## Cenpc – Centromere protein C, Mus musculus

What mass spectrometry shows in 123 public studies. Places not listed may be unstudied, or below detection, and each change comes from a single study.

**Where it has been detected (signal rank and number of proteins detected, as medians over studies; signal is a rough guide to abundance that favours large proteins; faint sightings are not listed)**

* Th17 cells; no. 340 of 6000 (1 study)
* lymph node T cells; no. 1700 of 7000 (1 study)
* B cells; no. 1600 of 6000 (3 studies, 1200 to 2900)
* round spermatids; no. 1700 of 7000 (1 study)
* spermatocytes; no. 1900 of 7000 (1 study)
* induced regulatory T cells; no. 1500 of 3800 (1 study)
* T cells; no. 2000 of 6100 (3 studies, 1900 to 3800)
* CD4+ T cells; no. 2300 of 7200 (4 studies, 1500 to 3400)
* spermatogonia; no. 2100 of 5900 (2 studies, 1700 to 2500)
* naive CD4+ T cells; no. 1800 of 4200 (2 studies)
* bone marrow pro/pre-B cells; no. 1800 of 4200 (1 study)
* bone marrow inflammatory monocytes; no. 2300 of 6700 (1 study)
* spleen B cells; no. 2500 of 5900 (2 studies, 2300 to 2700)
* pluripotent stem cells; no. 2700 of 7000 (1 study)
* Neuro-2a cells; no. 2800 of 6900 (3 studies, 2200 to 3700)
* activated B cells; no. 3000 of 7800 (2 studies, 2500 to 3600)
* inhibitory forebrain neurons; no. 2200 of 3800 (1 study)
* MIN6 cells; no. 3200 of 8300 (1 study)
* Th2 cells; no. 3000 of 7200 (2 studies, 2600 to 3500)
* activated CD4+ T cells; no. 2500 of 4800 (1 study)
* lung neutrophils; no. 2400 of 4200 (1 study)
* ML-1 cells; no. 3200 of 7000 (1 study)
* γδT17 cells; no. 3000 of 6100 (1 study)
* blood myeloid cells; no. 3000 of 6000 (1 study)
* NIH-3T3 cells; no. 3000 of 5700 (1 study)
* embryonic stem cells; no. 3100 of 6100 (13 studies, middle half 2800 to 3800)
* bone marrow neutrophils; no. 2500 of 3800 (2 studies, 2200 to 2800)
* colon epithelium (Mus musculus with Citrobacter rodentium); no. 3300 of 6300 (1 study)
* MutuDC cells; no. 3300 of 6400 (1 study)
* bone marrow monocytes; no. 2700 of 4100 (1 study)
* thymus; no. 3800 of 7900 (2 studies, 3400 to 4200)
* blood progenitor cells; no. 4000 of 8300 (1 study)
* pelvis; no. 3500 of 6100 (1 study)
* RAW264.7 cells; no. 3500 of 6200 (1 study)
* mIMCD-3 cells; no. 3000 of 4700 (1 study)
* cortical neurons; no. 3100 of 4900 (1 study)
* J774A.1 cells; no. 3500 of 5900 (1 study)
* femur; no. 3600 of 6200 (1 study)
* lung adenocarcinoma cells; no. 3400 of 5500 (1 study)
* glomeruli; no. 4500 of 9700 (1 study)
* spinal cord macrophages; no. 4100 of 8400 (1 study)
* CD8+ T cells; no. 3800 of 6800 (9 studies, middle half 3100 to 3900)
* IMG microglial cells; no. 4100 of 7700 (2 studies, 3200 to 5100)
* cytotoxic T cells; no. 3900 of 6700 (4 studies, 3200 to 4200)
* colon epithelial cells; no. 4200 of 7700 (1 study)
* heart; no. 3400 of 4900 (1 study)
* bone marrow-derived macrophages; no. 4300 of 8000 (2 studies, 3900 to 4700)
* spleen; no. 4500 of 8200 (6 studies, 1300 to 5400)
* B16-F10 cells; no. 4300 of 7400 (1 study)
* forearm bone; no. 4000 of 6400 (1 study)
* microglia; no. 4200 of 7200 (4 studies, 4200 to 4600)
* anterior presomitic mesoderm; no. 4500 of 7800 (1 study)
* somites; no. 4500 of 7800 (1 study)
* BMA3.1A7 cells; no. 3800 of 5500 (1 study)
* immortalized bone marrow-derived macrophages; no. 4100 of 6300 (1 study)
* lung; no. 5100 of 9700 (1 study)
* testis; no. 5000 of 8600 (3 studies, 3300 to 6300)
* CGR8 cells; no. 4200 of 6000 (1 study)
* posterior presomitic mesoderm; no. 4900 of 7800 (1 study)
* Hepa 1-6 cells; no. 4900 of 7800 (1 study)
* mast cells; no. 4600 of 6600 (1 study)
* embryonic fibroblasts; no. 5300 of 8000 (4 studies, 3200 to 6100)
* hepatoma cells; no. 5700 of 8600 (1 study)
* colon; no. 6300 of 9400 (2 studies, 5800 to 6700)

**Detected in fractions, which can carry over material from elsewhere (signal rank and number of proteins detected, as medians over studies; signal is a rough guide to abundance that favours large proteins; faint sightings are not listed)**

* embryonic stem cells, mitotic chromosomes; no. 360 of 3100 (1 study)
* pluripotent stem cells, chromatin; no. 610 of 5600 (1 study)
* pachytene/diplotene/diakinesis spermatocytes, chromatin; no. 410 of 2000 (1 study)
* embryonic stem cells, chromatin; no. 630 of 4200 (3 studies, 430 to 880)
* embryonic stem cells, nucleus; no. 1800 of 6700 (1 study)

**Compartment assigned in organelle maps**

* nuclear chromatin; E14TG2a cells
* chromatin; E14TG2a cells

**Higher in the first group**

* MYCi361 vs untreated, both activated, in primary B cells from mouse lymph nodes: 1.6x (n=3)
* anti-IgM + IL-4 (40 h) vs naive, in B cells purified from lymph nodes of adult C57BL/6 mice: 1.6x (n=3)
* Acly shRNA knockdown vs control, in mouse C3H10T1/2 cells: 1.6x (n=3)
* Ant2 knockout vs wild type, in CD8 T cells from spleen of mice: quantified only in Ant2 knockout (n=5)
* 48 h vs 0 h, in mouse embryonic stem cell-derived gastruloids: 1.9x (n=3)
* wild-type Citrobacter rodentium infection vs uninfected, in intestinal epithelial cells isolated from the colon of mice: 1.8x (n=2)
* CCl4 vs olive oil control, in liver of male C57BL/6 mice: 2.3x (n=3)
* zygotene vs leptotene spermatocytes, in sorted male germ cells from mouse testis: 2.2x (n=3)

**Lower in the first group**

* LPS + IL-4 stimulation vs naive, in primary B cells from mouse lymph nodes, activated in culture: 2.7x (n=3)
* activated vs naive, in primary B cells from mouse lymph nodes: 2.3x (n=3)
* LPS and IL-4 (24 h) vs naive, in CD19+ B cells sorted from lymph nodes of adult C57BL/6 mice: 1.7x (n=3)
* TLR9 ligand added vs none, in wild-type B cells stimulated with anti-IgM and anti-CD40, in splenic CD23+ B cells from mice, purified and stimulated in vitro: 1.3x (n=4)
* TLR9 ligand added vs none, in Rock1 knockout B cells stimulated with anti-IgM and anti-CD40, in splenic CD23+ B cells from mice, purified and stimulated in vitro: 1.4x (n=4)
* epiblast-like cells (48 h differentiation) vs naive embryonic stem cells, both wild type, in epiblast-like cells differentiated for 48 h from mouse J1 embryonic stem cells vs naive mouse J1 embryonic stem cells cultured in 2i/LIF: 2x (n=3)
* NPLC0393 vs no NPLC0393, both with CCl4, in liver of male C57BL/6 mice: 1.3x (n=3)
* old (24 months) vs young (3 months), in whole lung of C57BL/6 mice: quantified only in young (n=4)
* 450 mOsm/l medium vs 350 mOsm/l control, both at 37 °C, in quiescent primary lung fibroblasts from mice, grown to confluence in culture: 1.3x (n=2)
* Neisseria OMVs (50 µg/mL, 24 h) vs PBS, in mouse macrophages in culture: 2x (n=3)
* IL-4 and IL-33 vs untreated, in cultured primary mouse mast cells: 1.9x (n=4)
* IgE, IL-4 and IL-33 vs untreated, in cultured primary mouse mast cells: 2.3x (n=4)
* IFN-γ and LPS (24 h) vs untreated, in mouse RAW264.7 macrophage cell line: 4.3x (n=3, technical repeats)
* round spermatids vs late diplotene spermatocytes, in sorted male germ cells from mouse testis: 2.2x (n=3)

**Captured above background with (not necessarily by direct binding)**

* EdU pulse-chase (2 h) vs DMSO control with 2 h chase, in streptavidin pull-downs of EdU-labelled DNA-bound proteins from murine polyomavirus-infected C57 mouse embryonic fibroblasts: quantified only in Chase EdU (n=5)
* flow-sorted mitotic chromosomes vs mitotic lysate pellet, in mitotic lysate pellet of metaphase-arrested mouse E14Tg2a embryonic stem cells: 7.3x (n=3)
* H3K9me3-targeted ProtA-Turbo vs IgG-targeted control, in Suv39h wild-type cells, in streptavidin pull-downs after antibody-targeted ProtA-Turbo biotinylation in mouse embryonic stem cells: 2.9x (n=2)

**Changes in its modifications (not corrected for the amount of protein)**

* S145 phosphorylation (P49452): ruxolitinib and EPO vs EPO alone, wild-type JAK2, in mouse Ba/F3 pro-B cells expressing JAK2: 2.1x lower (n=4)
* S154 phosphorylation (P49452): HBSS starvation (1 h) vs fed DMEM, in ULK1-re-expressing cells, in ULK1/ULK2 double knockout mouse embryonic fibroblasts: 2.1x lower (n=5)
* S158 phosphorylation (P49452): JAK2 V617F vs wild-type JAK2, both untreated, in mouse Ba/F3 pro-B cells expressing JAK2: 2.1x higher (n=4)
* S158 phosphorylation (P49452): Ybx1 shRNA knockdown vs non-targeting shRNA, in mouse Ba/F3 pro-B cells expressing JAK2 V617F: 6.3x higher (n=4)
* S220 phosphorylation (P49452): Ybx1 shRNA knockdown vs non-targeting shRNA, in mouse Ba/F3 pro-B cells expressing JAK2 V617F: 1.6x lower (n=4)
* S258 phosphorylation (P49452): HBSS starvation (1 h) vs fed DMEM, in ULK1-re-expressing cells, in ULK1/ULK2 double knockout mouse embryonic fibroblasts: 1.9x lower (n=5)
* S297 phosphorylation (P49452): Ybx1 shRNA knockdown vs non-targeting shRNA, in mouse Ba/F3 pro-B cells expressing JAK2 V617F: 1.7x higher (n=4)
* S297 phosphorylation (P49452): quizartinib (24 h) vs untreated, in mouse Ba/F3 cells expressing FLT3-ITD with the insertion in the juxtamembrane domain: 2.5x lower (n=4)
* S517 phosphorylation (P49452): JAK2 V617F vs wild-type JAK2, both untreated, in mouse Ba/F3 pro-B cells expressing JAK2: 1.6x lower (n=4)
* S517 phosphorylation (P49452): EPO vs untreated, wild-type JAK2, in mouse Ba/F3 pro-B cells expressing JAK2: 1.5x lower (n=4)
* S517 phosphorylation (P49452): 1-NM-PP1 vs DMSO pretreatment, both with 4OHT induction, in Erk1-knockout, Erk2-null mouse embryonic stem cells expressing analogue-sensitive Erk2 Q103A and inducible cRAF-ErT2: 1.5x higher (n=3)
* S60 phosphorylation (P49452): 1-NM-PP1 vs DMSO pretreatment, both with 4OHT induction, in Erk1-knockout, Erk2-null mouse embryonic stem cells expressing analogue-sensitive Erk2 Q103A and inducible cRAF-ErT2: 1.6x higher (n=3)
* S612 phosphorylation (P49452): quizartinib (24 h) vs untreated, in mouse Ba/F3 cells expressing FLT3-ITD with the insertion in the juxtamembrane domain: 3.1x lower (n=4)
* S612 phosphorylation (P49452): HBSS starvation (1 h) vs fed DMEM, in ULK1-re-expressing cells, in ULK1/ULK2 double knockout mouse embryonic fibroblasts: 1.8x lower (n=5)
* S647 phosphorylation (P49452): etoposide (0.5 µM, 4 h) vs untreated, in mouse embryonic stem cells grown in SILAC medium: 2.2x lower (n=2)
* S699 phosphorylation (P49452): day 3 vs day 1 after plating, wild-type Erk1, in mouse NIH3T3 cell clones stably expressing human Erk1: 2x lower (n=3)
* S699 phosphorylation (P49452): day 3 vs day 1 after plating, Erk1 R84H, in mouse NIH3T3 cell clones stably expressing human Erk1: 2.1x lower (n=3)
* S737 phosphorylation (P49452): Ybx1 shRNA knockdown vs non-targeting shRNA, in mouse Ba/F3 pro-B cells expressing JAK2 V617F: 2x higher (n=4)
* S79 phosphorylation (P49452): JAK2 V617F vs wild-type JAK2, both untreated, in mouse Ba/F3 pro-B cells expressing JAK2: quantified only in V617F untreated (n=4)
* S79 phosphorylation (P49452): EPO vs untreated, wild-type JAK2, in mouse Ba/F3 pro-B cells expressing JAK2: quantified only in WT EPO (n=4)
* S79 phosphorylation (P49452): ruxolitinib and EPO vs EPO alone, wild-type JAK2, in mouse Ba/F3 pro-B cells expressing JAK2: 2x lower (n=4)
* T354 phosphorylation (P49452): Ybx1 shRNA knockdown vs non-targeting shRNA, in mouse Ba/F3 pro-B cells expressing JAK2 V617F: 1.6x higher (n=4)
* T354 phosphorylation (P49452): quizartinib (24 h) vs untreated, in mouse Ba/F3 cells expressing FLT3-ITD with the insertion in the juxtamembrane domain: 3.9x lower (n=4)
* T375 phosphorylation (P49452): HBSS starvation (1 h) vs fed DMEM, in ULK1-re-expressing cells, in ULK1/ULK2 double knockout mouse embryonic fibroblasts: 2.1x lower (n=5)
* T611 phosphorylation (P49452): HBSS starvation (1 h) vs fed DMEM, in ULK1-re-expressing cells, in ULK1/ULK2 double knockout mouse embryonic fibroblasts: 1.8x lower (n=5)